Title: Succinate--CoA ligase [ADP-forming] subunit beta, mitochondrial (SUCLA2), Bos taurus

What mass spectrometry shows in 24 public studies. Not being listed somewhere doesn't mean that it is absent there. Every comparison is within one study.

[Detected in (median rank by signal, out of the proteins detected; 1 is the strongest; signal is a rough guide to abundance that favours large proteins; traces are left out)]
- arcuate nucleus | #200 of 4300 (1 study)
- longissimus thoracis muscle | #160 of 600 (1 study)
- cerebral cortex | #230 of 1200 (1 study)
- kidney | #490 of 5200 (1 study)
- skeletal muscle | #270 of 940 (1 study)
- anterior pituitary | #660 of 3800 (1 study)
- MDBK cells | #630 of 3100 (1 study)
- MDBK cells (Bos taurus with Caprine alphaherpesvirus 1) | #630 of 3100 (1 study)
- sperm | #480 of 1700 (3 studies, 360 to 520)
- granulosa cells | #770 of 4100 (1 study)
- corpus luteum | #510 of 1700 (1 study)
- myoblasts | #930 of 4800 (1 study)
- blastocyst | #690 of 2200 (2 studies, 600 to 770)
- cumulus cells | #690 of 2100 (1 study)
- rumen epithelium | #830 of 3000 (1 study)
- embryo | #650 of 1700 (1 study)
- endometrial epithelial cells | #660 of 1700 (1 study)
- testis | #1200 of 4400 (1 study)
- submandibular gland | #1200 of 3100 (1 study)
- 8-12 cell embryo | #920 of 1600 (1 study)
- 4-6 cell embryo | #960 of 1600 (1 study)

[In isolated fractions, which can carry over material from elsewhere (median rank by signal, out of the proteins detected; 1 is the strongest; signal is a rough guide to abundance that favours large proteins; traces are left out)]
- heart, mitochondria | #130 of 3500 (1 study)
- rod outer segments, membranes | #480 of 2900 (1 study)

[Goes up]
- blastocyst vs 8-12 cell stage [pools of 4 in vivo-developed embryos from Holstein donor cows]: 6.1× (n=4)
- conventional differentiation medium vs undifferentiated myoblasts in myoblast medium [primary bovine myoblast lines derived from skeletal muscle and expanded in culture]: 1.4× (n=2)

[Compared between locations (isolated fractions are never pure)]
- endometrium vs oviduct [Bos taurus decellularized extracellular matrix]: 1.5× lower (n=10)